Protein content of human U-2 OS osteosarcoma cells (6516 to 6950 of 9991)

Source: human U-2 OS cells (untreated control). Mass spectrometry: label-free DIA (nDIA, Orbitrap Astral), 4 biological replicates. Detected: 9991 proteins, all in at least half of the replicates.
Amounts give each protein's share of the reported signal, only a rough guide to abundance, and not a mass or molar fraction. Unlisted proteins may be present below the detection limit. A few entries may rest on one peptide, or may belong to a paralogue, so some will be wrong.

rank	gene	share (ppm)	seen in
6516	REPIN1	9.6	4/4
6517	ITGB2	9.6	4/4
6518	JUNB	9.6	4/4
6519	ATCAY	9.6	4/4
6520	IREB2	9.6	4/4
6521	CMTM8	9.6	4/4
6522	MIEF1	9.6	4/4
6523	MTM1	9.6	4/4
6524	EPC2	9.6	4/4
6525	SSNA1	9.6	4/4
6526	MCRS1	9.6	4/4
6527	NCBP2AS2	9.6	4/4
6528	BCR	9.6	4/4
6529	MSX2	9.6	4/4
6530	CROT	9.6	4/4
6531	BAP1	9.6	4/4
6532	FAP	9.6	4/4
6533	ZNF791	9.6	4/4
6534	CALCOCO1	9.6	4/4
6535	MTCL2	9.6	4/4
6536	KLHL42	9.5	4/4
6537	MCEE	9.5	4/4
6538	TNFRSF8	9.5	4/4
6539	OXNAD1	9.5	4/4
6540	PTPRM	9.5	4/4
6541	ACYP2	9.5	4/4
6542	EPN3	9.5	4/4
6543	UQCC6	9.5	4/4
6544	TLR9	9.5	4/4
6545	RNF169	9.5	4/4
6546	ANKRD26	9.5	4/4
6547	KATNAL1	9.5	4/4
6548	BRPF3	9.5	4/4
6549	SLC37A4	9.5	4/4
6550	ASH1L	9.5	4/4
6551	BTD	9.5	4/4
6552	POLR1H	9.5	4/4
6553	CRYBB1	9.5	4/4
6554	GDE1	9.5	4/4
6555	AHCYL2	9.5	4/4
6556	ULBP2	9.5	4/4
6557	E2F4	9.5	4/4
6558	FRMD5	9.5	4/4
6559	TUBGCP6	9.5	4/4
6560	BCAR3	9.5	4/4
6561	THNSL2	9.5	4/4
6562	MGAT4B	9.5	4/4
6563	DCLK1	9.4	4/4
6564	PTPRJ	9.4	4/4
6565	SEMA3C	9.4	4/4
6566	CAMSAP3	9.4	4/4
6567	SMIM10L1	9.4	4/4
6568	FBXO42	9.4	4/4
6569	TENM4	9.4	4/4
6570	RAD9A	9.4	4/4
6571	NLGN1	9.4	4/4
6572	BRCA1	9.4	4/4
6573	COBL	9.4	4/4
6574	PCGF5	9.4	4/4
6575	TGFB2	9.4	4/4
6576	TADA1	9.4	4/4
6577	B4GALT7	9.4	4/4
6578	PTEN	9.4	4/4
6579	F3	9.4	4/4
6580	C14orf119	9.4	4/4
6581	SLC25A23	9.4	4/4
6582	ARHGEF10L	9.4	4/4
6583	PHKA1	9.4	4/4
6584	SMPD1	9.4	4/4
6585	SMUG1	9.4	4/4
6586	L3MBTL2	9.4	4/4
6587	NCOA6	9.4	4/4
6588	RUNX3	9.4	4/4
6589	NOCT	9.3	4/4
6590	FIRRM	9.3	4/4
6591	CDCA7L	9.3	4/4
6592	MCTS2	9.3	4/4
6593	FANCA	9.3	4/4
6594	TNIK	9.3	4/4
6595	PLAU	9.3	4/4
6596	CRIPT	9.3	4/4
6597	FOLR1	9.3	4/4
6598	MIB1	9.3	4/4
6599	GAP43	9.3	4/4
6600	SEMA6B	9.3	4/4
6601	NCKAP5L	9.3	4/4
6602	TTC19	9.3	4/4
6603	GRK5	9.3	4/4
6604	TRPS1	9.3	4/4
6605	KLHL25	9.3	4/4
6606	PARP16	9.3	4/4
6607	BLTP3B	9.3	4/4
6608	CYLD	9.3	4/4
6609	GIGYF1	9.3	4/4
6610	UPRT	9.3	4/4
6611	TAF3	9.3	4/4
6612	TPRN	9.3	4/4
6613	BUB1	9.2	4/4
6614	BEND3	9.2	4/4
6615	NSRP1	9.2	4/4
6616	NEMP1	9.2	4/4
6617	TDRKH	9.2	4/4
6618	CALCOCO2	9.2	4/4
6619	ABCD4	9.2	4/4
6620	F11R	9.2	4/4
6621	ZHX1	9.2	4/4
6622	TNRC6C	9.2	4/4
6623	SLC36A1	9.2	4/4
6624	ALOX5	9.2	4/4
6625	CD34	9.2	4/4
6626	AP4E1	9.2	4/4
6627	TXNIP	9.2	4/4
6628	NFIX	9.2	4/4
6629	SIDT2	9.2	4/4
6630	PLD2	9.2	4/4
6631	TRPC4AP	9.2	4/4
6632	DCP2	9.2	4/4
6633	ACP6	9.2	4/4
6634	KIF18B	9.2	4/4
6635	TMEM50B	9.2	4/4
6636	CHCHD7	9.1	4/4
6637	RAVER2	9.1	4/4
6638	NEO1	9.1	4/4
6639	UGGT2	9.1	4/4
6640	BMP2K	9.1	4/4
6641	COA1	9.1	4/4
6642	PPCDC	9.1	4/4
6643	ARHGEF16	9.1	4/4
6644	YBEY	9.1	4/4
6645	LRP6	9.1	4/4
6646	SHROOM1	9.1	4/4
6647	ARID5B	9.1	4/4
6648	RAB7B	9.1	4/4
6649	TRIM65	9.1	4/4
6650	ARHGAP26	9.1	4/4
6651	CLIC2	9.1	4/4
6652	CBX6	9.1	4/4
6653	PCBP4	9.1	4/4
6654	TATDN3	9.1	4/4
6655	ZNF462	9.1	4/4
6656	LCMT2	9.1	4/4
6657	SNX14	9.1	4/4
6658	FBH1	9.1	4/4
6659	FAM171A1	9.1	4/4
6660	NRBP2	9.1	4/4
6661	SPATA33	9.1	4/4
6662	ITFG1	9.1	4/4
6663	WRN	9.1	4/4
6664	SERPING1	9.1	4/4
6665	INO80	9.1	4/4
6666	ATP9A	9	4/4
6667	ZNF106	9	4/4
6668	POMGNT1	9	4/4
6669	GTPBP6	9	4/4
6670	CYTH1	9	4/4
6671	IFITM2	9	4/4
6672	DIS3L	9	4/4
6673	FAM118B	9	4/4
6674	SLC25A25	9	4/4
6675	FOXJ3	9	4/4
6676	LARP6	9	4/4
6677	KDM4B	9	4/4
6678	KHDC4	9	4/4
6679	RAC2	9	4/4
6680	PTCD2	9	4/4
6681	DENND1A	9	4/4
6682	CWF19L2	9	4/4
6683	HAUS3	9	4/4
6684	IFT56	9	4/4
6685	SLBP	9	4/4
6686	SUV39H2	9	4/4
6687	ELFN1	8.9	4/4
6688	WDR7	8.9	4/4
6689	LAMA4	8.9	4/4
6690	TRABD	8.9	4/4
6691	CERCAM	8.9	4/4
6692	HYCC1	8.9	4/4
6693	BET1L	8.9	4/4
6694	GNB4	8.9	4/4
6695	PRKCZ	8.9	4/4
6696	SP1	8.9	4/4
6697	PUS3	8.9	4/4
6698	ITGB3	8.9	4/4
6699	VMA22	8.9	4/4
6700	CMTR2	8.9	4/4
6701	GCSH	8.9	4/4
6702	BRF1	8.9	4/4
6703	PRKD3	8.9	4/4
6704	SLC25A44	8.9	4/4
6705	STARD10	8.9	4/4
6706	CTF1	8.9	4/4
6707	UQCC5	8.9	4/4
6708	NR2C1	8.9	4/4
6709	ARHGAP21	8.9	4/4
6710	DNMT3B	8.9	4/4
6711	RAD54L2	8.8	4/4
6712	DPY19L3	8.8	4/4
6713	MAPK7	8.8	4/4
6714	UBTD2	8.8	4/4
6715	ZFHX3	8.8	4/4
6716	MTFMT	8.8	4/4
6717	RGS11	8.8	4/4
6718	SLC31A1	8.8	4/4
6719	CNOT8	8.8	4/4
6720	NPAS2	8.8	4/4
6721	CSTA	8.8	4/4
6722	WWC2	8.8	4/4
6723	SLC35B4	8.8	4/4
6724	TRAFD1	8.8	4/4
6725	EPPK1	8.8	4/4
6726	CDKN2C	8.8	4/4
6727	GSTA4	8.8	4/4
6728	SYTL1	8.8	4/4
6729	CABIN1	8.8	4/4
6730	ABRAXAS1	8.8	4/4
6731	SLC25A40	8.8	4/4
6732	ZNF574	8.8	4/4
6733	CLSPN	8.8	4/4
6734	JMJD4	8.8	4/4
6735	TBCEL	8.7	4/4
6736	PHYKPL	8.7	4/4
6737	DCLRE1A	8.7	4/4
6738	MEF2A	8.7	4/4
6739	ANKRD13A	8.7	4/4
6740	POMGNT2	8.7	4/4
6741	ZWINT	8.7	4/4
6742	NFATC2	8.7	4/4
6743	NFAT5	8.7	4/4
6744	ATG2A	8.7	4/4
6745	SARDH	8.7	4/4
6746	TDRD9	8.7	3/4
6747	TMEM259	8.7	4/4
6748	RAMACL	8.7	4/4
6749	HAUS2	8.7	4/4
6750	USB1	8.7	4/4
6751	KAT2A	8.7	4/4
6752	WDTC1	8.7	4/4
6753	TRAPPC10	8.7	4/4
6754	CARMIL2	8.7	4/4
6755	TCEAL1	8.7	4/4
6756	SLC5A3	8.7	4/4
6757	QSER1	8.7	4/4
6758	TMEM237	8.7	4/4
6759	DENND10	8.7	4/4
6760	SAMD9L	8.6	4/4
6761	SUMF1	8.6	4/4
6762	POLR3G	8.6	4/4
6763	CDC42SE2	8.6	4/4
6764	COL16A1	8.6	4/4
6765	ENPP1	8.6	4/4
6766	PLEKHA2	8.6	4/4
6767	DGKZ	8.6	4/4
6768	BCKDHB	8.6	4/4
6769	TMEM104	8.6	4/4
6770	TTC21B	8.6	4/4
6771	SH2B1	8.6	4/4
6772	FBXO11	8.6	4/4
6773	MARF1	8.6	4/4
6774	PHF21A	8.6	4/4
6775	CCNL1	8.6	4/4
6776	GRK6	8.6	4/4
6777	BLOC1S5	8.6	4/4
6778	TSPAN4	8.6	4/4
6779	RHPN2	8.6	4/4
6780	BSN	8.6	4/4
6781	MAPKAP1	8.6	4/4
6782	PGGHG	8.6	4/4
6783	FDX2	8.6	4/4
6784	GNPTG	8.6	4/4
6785	MYBPC2	8.6	4/4
6786	ST13P5	8.6	4/4
6787	PAN2	8.6	4/4
6788	LPIN3	8.6	4/4
6789	TMEM185B	8.5	4/4
6790	CYTH3	8.5	4/4
6791	SAP30L	8.5	4/4
6792	FBLN1	8.5	4/4
6793	TAPT1	8.5	4/4
6794	TDRD3	8.5	4/4
6795	RETREG2	8.5	4/4
6796	ARNT	8.5	4/4
6797	NOTCH1	8.5	4/4
6798	CEP78	8.5	4/4
6799	FGF2	8.5	4/4
6800	TMEM38B	8.5	4/4
6801	LRRC41	8.5	4/4
6802	GULP1	8.5	4/4
6803	PAFAH2	8.5	4/4
6804	NGEF	8.5	4/4
6805	TRMT11	8.5	4/4
6806	FANCG	8.4	4/4
6807	PDK2	8.4	4/4
6808	UNC93B1	8.4	4/4
6809	ANKRD44	8.4	4/4
6810	MAGED4	8.4	4/4
6811	CDC42SE1	8.4	4/4
6812	SNTB1	8.4	4/4
6813	BAZ2B	8.4	4/4
6814	TENT2	8.4	4/4
6815	TMEM186	8.4	4/4
6816	DCAF12L2	8.4	4/4
6817	SELENON	8.4	4/4
6818	PATZ1	8.4	4/4
6819	ST3GAL1	8.4	4/4
6820	PLXND1	8.4	4/4
6821	USP54	8.4	4/4
6822	GVINP1	8.4	4/4
6823	USF1	8.4	4/4
6824	EFNA1	8.4	4/4
6825	KHNYN	8.4	4/4
6826	PSD3	8.3	4/4
6827	MAGI3	8.3	4/4
6828	CEP76	8.3	4/4
6829	PRPF40B	8.3	4/4
6830	SH3RF1	8.3	4/4
6831	KLC3	8.3	4/4
6832	RAD17	8.3	4/4
6833	MOCS1	8.3	4/4
6834	PDE10A	8.3	4/4
6835	TOR2A	8.3	4/4
6836	NCF2	8.3	4/4
6837	BOD1	8.3	4/4
6838	MAN2A2	8.3	4/4
6839	ZNF830	8.3	4/4
6840	SNX25	8.3	3/4
6841	RFPL4A	8.3	4/4
6842	PKMYT1	8.3	4/4
6843	ZNF608	8.3	4/4
6844	EXTL3	8.3	4/4
6845	PPP2CB	8.2	4/4
6846	ESRP1	8.2	4/4
6847	MINK1	8.2	4/4
6848	FER	8.2	4/4
6849	RBPMS2	8.2	4/4
6850	RDH10	8.2	4/4
6851	DGLUCY	8.2	4/4
6852	PLXNA4	8.2	4/4
6853	PXK	8.2	4/4
6854	ZBTB21	8.2	4/4
6855	RTKN	8.2	4/4
6856	ATG12	8.2	4/4
6857	CEBPB	8.2	4/4
6858	CHD9	8.2	4/4
6859	RARG	8.2	4/4
6860	GPR37	8.2	4/4
6861	NCKAP1L	8.2	4/4
6862	COL18A1	8.2	4/4
6863	PLCE1	8.2	4/4
6864	LZTR1	8.2	4/4
6865	PARP10	8.2	4/4
6866	DNASE1L1	8.2	4/4
6867	FKBPL	8.2	4/4
6868	MUL1	8.2	4/4
6869	PLCB2	8.2	4/4
6870	SLC43A3	8.2	4/4
6871	TNFAIP8	8.2	4/4
6872	STN1	8.2	4/4
6873	USP33	8.1	4/4
6874	NAA80	8.1	4/4
6875	SH3PXD2A	8.1	4/4
6876	DYNC2I2	8.1	4/4
6877	NOL12	8.1	4/4
6878	PGS1	8.1	4/4
6879	OFD1	8.1	4/4
6880	MTX3	8.1	4/4
6881	VWA5A	8.1	4/4
6882	FBXO5	8.1	4/4
6883	ZNF444	8.1	4/4
6884	SMAD5	8.1	4/4
6885	ATP13A3	8.1	4/4
6886	NUDT12	8.1	4/4
6887	SRSF8	8.1	4/4
6888	SAV1	8.1	4/4
6889	WNT5A	8.1	4/4
6890	RLIG1	8.1	4/4
6891	DHRSX	8.1	3/4
6892	R3HDM1	8.1	4/4
6893	IRF9	8.1	4/4
6894	NUBPL	8.1	4/4
6895	ZER1	8.1	4/4
6896	FCHSD2	8.1	4/4
6897	TULP3	8.1	4/4
6898	ETAA1	8.1	3/4
6899	PIAS4	8	4/4
6900	ACBD7	8	4/4
6901	RNASEH1	8	4/4
6902	BNIP3L	8	4/4
6903	B3GALT6	8	4/4
6904	PRKCE	8	4/4
6905	CDK5RAP2	8	4/4
6906	BTBD19	8	4/4
6907	HPSE	8	4/4
6908	KSR1	8	4/4
6909	ZBTB40	8	4/4
6910	FZD7	8	4/4
6911	CRYGS	8	4/4
6912	PBLD	8	4/4
6913	C6orf47	8	4/4
6914	RAB29	8	4/4
6915	MBD1	8	4/4
6916	TAF5L	8	4/4
6917	KLHL18	8	4/4
6918	CTSH	8	4/4
6919	BPHL	8	4/4
6920	SIN3B	8	4/4
6921	RASSF4	8	4/4
6922	TBC1D20	8	4/4
6923	MYORG	8	4/4
6924	HERPUD1	8	4/4
6925	TMCC1	8	4/4
6926	IQSEC2	8	4/4
6927	TRAPPC9	8	4/4
6928	ETNK2	7.9	4/4
6929	CENATAC	7.9	4/4
6930	RSPRY1	7.9	4/4
6931	ADGRL4	7.9	4/4
6932	MYO1G	7.9	4/4
6933	CHIC2	7.9	4/4
6934	NEK6	7.9	4/4
6935	FEM1B	7.9	4/4
6936	TRMT10A	7.9	4/4
6937	LIMK2	7.9	4/4
6938	TUBGCP5	7.9	4/4
6939	KCNMA1	7.9	4/4
6940	UQCR11	7.9	4/4
6941	FOXJ2	7.9	4/4
6942	ARHGAP28	7.8	4/4
6943	UBN1	7.8	4/4
6944	KCTD3	7.8	4/4
6945	ARHGEF28	7.8	4/4
6946	DDHD2	7.8	4/4
6947	TIPIN	7.8	4/4
6948	CLCN6	7.8	4/4
6949	CLN5	7.8	4/4
6950	ZC3H8	7.8	4/4